Title: Homo sapiens Intestinal-type alkaline phosphatase (ALPI) [P09923]

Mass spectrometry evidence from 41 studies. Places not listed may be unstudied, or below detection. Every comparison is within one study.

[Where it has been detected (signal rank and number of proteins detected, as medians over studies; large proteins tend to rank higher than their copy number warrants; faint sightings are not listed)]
- gut microbiome (microbial community with Homo sapiens) [no. 10 of 790 (1 study)]
- feces [no. 16 of 610 (1 study)]
- stool [no. 27 of 370 (1 study)]
- 3D intestinal model [no. 49 of 1100 (1 study)]
- 3D intestinal model (Homo sapiens with Entamoeba histolytica) [no. 76 of 1200 (1 study)]
- jejunal mucosa [no. 200 of 6400 (1 study)]
- jejunal enterocytes [no. 200 of 6200 (1 study)]
- feces (microbial community with Homo sapiens) [no. 48 of 260 (5 studies, 5 to 120)]
- stool microbiome (microbial community with Homo sapiens) [no. 90 of 720 (1 study)]
- municipal wastewater influent (microbial community with Homo sapiens) [no. 690 of 9000 (1 study)]
- intestine [no. 460 of 2400 (2 studies, 210 to 700)]
- small intestine epithelium [no. 310 of 890 (1 study)]
- terminal ileum [no. 520 of 1500 (1 study)]
- ileum [no. 840 of 3500 (1 study)]
- intestinal organoid monolayers (Homo sapiens with microbial community) [no. 1100 of 6300 (1 study)]
- placenta [no. 990 of 2500 (1 study)]
- duodenum [no. 780 of 1500 (1 study)]
- amniotic fluid [no. 890 of 1700 (2 studies, 810 to 970)]
- urine [no. 1300 of 2000 (3 studies, 1000 to 1700)]
- Caco-2 cells (Homo sapiens with Severe acute respiratory syndrome coronavirus 2) [no. 2900 of 5100 (2 studies, 2600 to 3100)]
- LM3 cells [no. 3300 of 5300 (1 study)]
- induced hepatocytes [no. 3600 of 5900 (1 study)]
- Huh7 cells [no. 4400 of 6500 (3 studies, 370 to 5000)]
- Huh7 cells (Homo sapiens with SARS coronavirus) [no. 4500 of 6500 (1 study)]
- kidney tubulointerstitium [no. 4600 of 6800 (1 study)]
- colon organoids [no. 4900 of 7400 (1 study)]

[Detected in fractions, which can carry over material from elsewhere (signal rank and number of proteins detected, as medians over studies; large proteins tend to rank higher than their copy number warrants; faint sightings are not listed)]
- wastewater, soluble fraction (Homo sapiens with Sus scrofa with Gallus gallus with Bos taurus with Rattus norvegicus with Mus musculus) [no. 13 of 620 (1 study)]
- amniotic fluid, extracellular vesicles [no. 280 of 4100 (2 studies, 120 to 450)]
- Caco-2 cells, extracellular vesicles [no. 450 of 1700 (1 study)]
- Caco-2 cells, membranes [no. 690 of 2600 (1 study)]

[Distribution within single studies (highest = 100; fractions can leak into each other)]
- Caco-2 cells membranes 100

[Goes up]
- induced hepatocytes vs iPSCs, both control [induced hepatocytes differentiated from human iPSCs in culture vs human induced pluripotent stem cells]: quantified only in iHep control (n=5)
- basal-out suspension culture vs Matrigel culture, both in differentiation medium for 6 days [human jejunal enteroids derived from adult stem cells]: 160× (n=4)
- apical-out suspension culture vs Matrigel culture, both in differentiation medium for 6 days [human jejunal enteroids derived from adult stem cells]: 190× (n=4)
- signet ring carcinoma cells vs non-cancerous epithelial cells [laser-microdissected cells from formalin-fixed prostate tissue of a patient with signet ring cell carcinoma]: quantified only in signet ring cells (n=3)
- recipients 4 weeks after transplantation vs donors before transplantation [urine of people in living kidney transplantation]: 1.8× (n=23)

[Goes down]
- ischemia-reperfusion stage 2 vs normal tissue [human intestine tissue]: 4.4× (n=3)